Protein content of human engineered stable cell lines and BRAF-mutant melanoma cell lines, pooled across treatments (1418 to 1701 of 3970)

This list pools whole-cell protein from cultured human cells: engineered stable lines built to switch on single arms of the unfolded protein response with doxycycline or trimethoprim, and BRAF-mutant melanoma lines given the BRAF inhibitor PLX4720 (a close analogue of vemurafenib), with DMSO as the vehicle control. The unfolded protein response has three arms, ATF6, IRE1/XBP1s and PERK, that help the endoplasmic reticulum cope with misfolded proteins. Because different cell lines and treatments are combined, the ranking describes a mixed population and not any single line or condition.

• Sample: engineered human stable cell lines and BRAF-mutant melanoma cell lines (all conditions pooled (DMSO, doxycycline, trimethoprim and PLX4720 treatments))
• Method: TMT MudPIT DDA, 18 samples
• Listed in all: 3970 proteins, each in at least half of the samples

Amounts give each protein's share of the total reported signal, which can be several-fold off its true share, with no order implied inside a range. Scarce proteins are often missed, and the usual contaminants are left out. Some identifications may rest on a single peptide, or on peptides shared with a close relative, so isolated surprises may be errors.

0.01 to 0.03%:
• AASS
• ABCB7
• ACAD9
• ACADVL
• ACOT9
• ADD3
• ADSL
• AHCYL1
• AK6
• AKAP13
• AKAP8L
• ALDH2
• AMPD2
• ANAPC7
• ANKHD1
• AP1B1
• APMAP
• ARPC2
• ARPC5L
• ASPH
• ATG3
• ATP5ME
• ATP5MG
• ATP5MK
• BMS1
• BOD1L1
• BOLA2
• BOLA3
• BPNT1
• C19orf53
• C8orf33
• CALB1
• CAPN1
• CAPZA1
• CDK11A
• CDK4
• CDK5RAP3
• CEP55
• CHMP2A
• CHMP2B
• CHMP5
• CHP1
• CHTOP
• CKS2
• CLASP1
• CLEC16A
• CLIP1
• CMSS1
• CNOT2
• CNOT3
• CPOX
• CSTF2T
• CSTF3
• CTBP2
• CTSZ
• CWF19L1
• CYC1
• CYCS
• DBI
• DCUN1D5
• DDRGK1
• DDX20
• DDX24
• DDX52
• DDX56
• DHX29
• DMAP1
• DNAJC3
• DPYSL5
• DRAP1
• DTD1
• DUS3L
• DYNC1LI1
• DYNLL1
• ECD
• ECI2
• EIF2B5
• EIF4E
• ELOA
• EMC1
• EMC3
• EPB41
• EPN1
• EXOC4
• F11R
• FAM162A
• FARSA
• FDX1
• FHL1
• FIP1L1
• FKBP2
• FLII
• FLOT2
• FOXK2
• FUNDC2
• GEMIN5
• GMFB
• GMNN
• GNE
• GOLPH3
• GRHPR
• GRWD1
• GTF2F2
• HADHB
• HDDC2
• HELLS
• HMBS
• HMGN1
• HNRNPH2
• HNRNPH3
• HSDL2
• IFT27
• IGBP1
• IMPDH1
• IPO9
• IRF2BP2
• IRF2BPL
• JPT1
• KGD4
• KIF1A
• LARP4
• LGMN
• LLPH
• LMAN2
• LRRC40
• LSM7
• MAP2K6
• MAP7
• MARCHF6-DT
• ME1
• MICU1
• MINPP1
• MON2
• MORF4L2
• MRI1
• MRPS18B
• MRPS22
• MRPS26
• MRPS6
• MTA1
• MTIF2
• MYMK
• MYO1C
• NAA50
• NCBP2
• NCSTN
• NDUFA2
• NDUFAB1
• NDUFB9
• NDUFS2
• NDUFV1
• NELFA
• NFS1
• NFXL1
• NIFK
• NOB1
• NOP14
• NPM3
• NPTN
• NUDCD2
• NUP62
• OGDH
• OGT
• OTUD6B
• PAFAH1B1
• PAIP1
• PC
• PCLAF
• PCNP
• PDCD11
• PDLIM5
• PDXDC1
• PEA15
• PEPD
• PEX14
• PEX5
• PFDN1
• PFKM
• PGAM5
• PINX1
• PLS1
• PODXL
• POGLUT3
• POLD3
• POLR1A
• POLR1C
• POLR2B
• POLR3A
• PPAT
• PPHLN1
• PPP1R10
• PRPF31
• PRPSAP2
• PTGES2
• PTMS
• PTPN1
• PYCR2
• RAB18
• RACGAP1
• RAD51
• RAE1
• RAI14
• RANBP3
• RAP1B
• RBM3
• RELA
• REPS1
• RNF2
• RNPEP
• RPA1
• RPA3
• RPE
• RPL32
• RPL35A
• RPL36A
• RPL38
• RPN2
• RPP25L
• RPS26
• RTN4
• SAMHD1
• SCIN
• SDE2
• SEC24A
• SEPHS1
• SH3BGRL
• SKIC8
• SLC25A4
• SLC2A1
• SLC4A1AP
• SMARCB1
• SMU1
• SNX1
• SNX12
• SPATA4
• SPECC1
• SPECC1L
• SSR1
• STT3B
• STX18
• SUGP2
• SUMF2
• TBC1D10B
• TIMM10
• TIPRL
• TLE3
• TMED10
• TMED2
• TOLLIP
• TOX4
• TPX2
• TRA2B
• TRAFD1
• TRMT10C
• TSG101
• TST
• TUBB2A
• UBE2C
• UBE2O
• UBE2T
• UBFD1
• UBXN1
• USP15
• UTP14A
• VAMP2
• VPS29
• VPS4B
• WAPL
• WASF2
• WDR33
• WDR77
• WNK1
• WRNIP1
• WTAP
• XRCC1
• YKT6
• YTHDC2
• ZC3H14
• ZFR
• ZKSCAN5
• ZMYM4
• ZNF207
• ZRANB2
• ZYX